**Escherichia coli waaG – Lipopolysaccharide glucosyltransferase WaaG [P25740]**

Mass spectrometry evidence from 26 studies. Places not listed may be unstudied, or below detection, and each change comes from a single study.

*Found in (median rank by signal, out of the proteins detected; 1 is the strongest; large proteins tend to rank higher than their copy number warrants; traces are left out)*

cultured cells (Escherichia coli with Escherichia virus T7); rank 1000 of 2700 (1 study)
cultured cells; rank 1100 of 2200 (19 studies, middle half 1000 to 1300)
biofilm; rank 1500 of 2400 (1 study)
cultured cells (Escherichia coli with Escherichia phage hildybeyeler); rank 1500 of 2400 (1 study)

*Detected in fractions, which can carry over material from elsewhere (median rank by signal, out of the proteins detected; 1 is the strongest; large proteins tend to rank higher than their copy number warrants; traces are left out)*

cultured cells, membrane vesicles, gradient fraction 5; rank 480 of 2000 (1 study)
cultured cells, membrane vesicles, gradient fraction 4; rank 480 of 2000 (1 study)
cultured cells, membrane vesicles, gradient fraction 6; rank 530 of 2000 (1 study)
cultured cells, membrane vesicles, gradient fraction 7; rank 580 of 2000 (1 study)
cultured cells, membranes; rank 590 of 2000 (1 study)

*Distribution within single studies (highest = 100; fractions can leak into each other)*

fractions of cultured cells: membrane vesicles, gradient fraction 4 100, membrane vesicles, gradient fraction 5 93, membrane vesicles, gradient fraction 6 79, membrane vesicles, gradient fraction 3 75, down to membrane vesicles 49

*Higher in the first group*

90 min outgrowth vs stationary phase (0 min), in Escherichia coli K-12 cells growing in LB: 2-fold (n=2)
5x rnpA49 amplification vs rnpA49 parent, both at 30 C, in Escherichia coli K-12 MG1655 cultures: 1.3-fold (n=2)
5x rnpA49 amplification vs rnpA49 parent, both at 40 C, in Escherichia coli K-12 MG1655 cultures: 1.8-fold (n=2)
tusA deletion vs wild type, in Escherichia coli BW25113 cells grown anaerobically in LB with nitrate: quantified only in ΔtusA (n=3)

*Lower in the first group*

periplasmic hGH production (Hbp signal peptide) vs empty vector, in Escherichia coli W3110 Δrha cells carrying a rhamnose-inducible expression vector, grown in LB: quantified only in empty vector (n=3)
periplasmic hGH production (OmpA signal peptide) vs empty vector, in Escherichia coli W3110 Δrha cells carrying a rhamnose-inducible expression vector, grown in LB: quantified only in empty vector (n=3)
periplasmic hGH production (PhoA signal peptide) vs empty vector, in Escherichia coli W3110 Δrha cells carrying a rhamnose-inducible expression vector, grown in LB: quantified only in empty vector (n=3)